Saccharomyces cerevisiae YEL043W, Uncharacterized protein YEL043W [P32618]

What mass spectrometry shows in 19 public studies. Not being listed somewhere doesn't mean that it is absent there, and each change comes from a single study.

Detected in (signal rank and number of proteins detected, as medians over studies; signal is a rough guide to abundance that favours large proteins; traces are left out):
* cultured cells  #2600 of 4000 (13 studies, middle half 2100 to 2700)

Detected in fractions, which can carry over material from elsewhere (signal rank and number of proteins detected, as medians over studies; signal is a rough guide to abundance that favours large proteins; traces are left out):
* cultured cells, ER membranes, Rtn1 immunoisolation  #120 of 1600 (1 study)
* cultured cells, carbonate-washed membranes  #480 of 2900 (1 study)

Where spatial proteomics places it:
* endoplasmic reticulum  yeast cells

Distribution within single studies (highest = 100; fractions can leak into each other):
* fractions of cultured cells: ER membranes, Rtn1 immunoisolation 100, carbonate-washed membranes 18, crude membranes 7, whole 3

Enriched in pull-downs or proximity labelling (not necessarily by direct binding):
* HA-PUB1 WT pull-down vs background control pull-down — anti-HA pull-downs from Saccharomyces cerevisiae cell lysates — 3.5x (n=5)
* Pwp2-GFP pull-down vs GFP alone, both with empty vector — GFP-Trap pull-downs from baker's yeast cells — quantified only in Pwp2 ev (n=4)
* Pwp2-GFP pull-down vs GFP alone, both with b2-DHFR clogger induced — GFP-Trap pull-downs from baker's yeast cells — quantified only in Pwp2 clogger (n=4)
* V5-Pdr3 pull-down vs untagged control, both under import stress — anti-V5 pull-downs of V5-Pdr3 from W303 yeast cells vs anti-V5 pull-downs from W303 yeast cells (no V5 tag control) — 4.3x (n=2)

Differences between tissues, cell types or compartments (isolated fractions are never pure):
* Elo3-isolated ER membranes vs whole cell lysate — Saccharomyces cerevisiae cells expressing Elo3 bait grown in SCD complete medium — 23x higher (n=3)
* Rtn1-isolated ER membranes vs whole cell lysate — Saccharomyces cerevisiae cells expressing Rtn1 bait grown in SCD complete medium — 18x higher (n=3)

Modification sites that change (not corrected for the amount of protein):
* S498 phosphorylation (P32618): npr1 deletion vs wild type, both treated with rapamycin for 1 h — Saccharomyces cerevisiae cells grown in synthetic dextrose complete medium — 18x lower (n=3)
* S498 phosphorylation (P32618): nitrogen starvation vs exponential growth, wild type — Saccharomyces cerevisiae wild-type cells grown in synthetic dextrose complete medium — 15x higher (n=6)
* S501 phosphorylation (P32618): nitrogen starvation vs exponential growth, wild type — Saccharomyces cerevisiae wild-type cells grown in synthetic dextrose complete medium — 2.2x higher (n=6)
* S529 phosphorylation (P32618): rapamycin for 1 h vs untreated, in npr1 deletion cells — Saccharomyces cerevisiae cells grown in synthetic dextrose complete medium — 1.5x higher (n=3)
* S582 phosphorylation (P32618): heat shock vs exponential growth, both untreated — Saccharomyces cerevisiae cells grown in SD medium — quantified only in heat shock untreated (n=3)
* S582 phosphorylation (P32618): starvation vs exponential growth — Saccharomyces cerevisiae BY4741 cells — 3.9x lower (n=2)
* S725 phosphorylation (P32618): nitrogen starvation vs exponential growth, wild type — Saccharomyces cerevisiae wild-type cells grown in synthetic dextrose complete medium — 3x higher (n=6)
* S787 phosphorylation (P32618): nitrogen starvation vs exponential growth, wild type — Saccharomyces cerevisiae wild-type cells grown in synthetic dextrose complete medium — 2.2x higher (n=6)
* S792 phosphorylation (P32618): nitrogen starvation vs exponential growth, wild type — Saccharomyces cerevisiae wild-type cells grown in synthetic dextrose complete medium — 2.6x lower (n=6)
* S802 phosphorylation (P32618): nitrogen starvation vs exponential growth, wild type — Saccharomyces cerevisiae wild-type cells grown in synthetic dextrose complete medium — 1.8x lower (n=6)
* S885 phosphorylation (P32618): starvation vs exponential growth — Saccharomyces cerevisiae BY4741 cells — 2.6x lower (n=2)
* S889 phosphorylation (P32618): nitrogen starvation vs exponential growth, wild type — Saccharomyces cerevisiae wild-type cells grown in synthetic dextrose complete medium — 1.8x lower (n=6)
* S913 phosphorylation (P32618): rapamycin for 1 h vs untreated, in npr1 deletion cells — Saccharomyces cerevisiae cells grown in synthetic dextrose complete medium — 1.7x higher (n=3)
* S930 phosphorylation (P32618): rim15 deletion vs wild type, both treated with rapamycin for 1 h — Saccharomyces cerevisiae cells grown in synthetic dextrose complete medium — 2.1x higher (n=3)
* S930 phosphorylation (P32618): rapamycin for 1 h vs untreated, in npr1 deletion cells — Saccharomyces cerevisiae cells grown in synthetic dextrose complete medium — 1.9x lower (n=3)
* T154 phosphorylation (P32618): 8 days of starvation vs exponential growth, both untreated — Saccharomyces cerevisiae cells grown in SD medium — 5.7x lower (n=3)
* T496 phosphorylation (P32618): nitrogen starvation vs exponential growth, wild type — Saccharomyces cerevisiae wild-type cells grown in synthetic dextrose complete medium — 12x higher (n=6)
* T709 phosphorylation (P32618): nitrogen starvation vs exponential growth, wild type — Saccharomyces cerevisiae wild-type cells grown in synthetic dextrose complete medium — 2.6x lower (n=6)
* T926 phosphorylation (P32618): nitrogen starvation vs exponential growth, wild type — Saccharomyces cerevisiae wild-type cells grown in synthetic dextrose complete medium — 2.9x lower (n=6)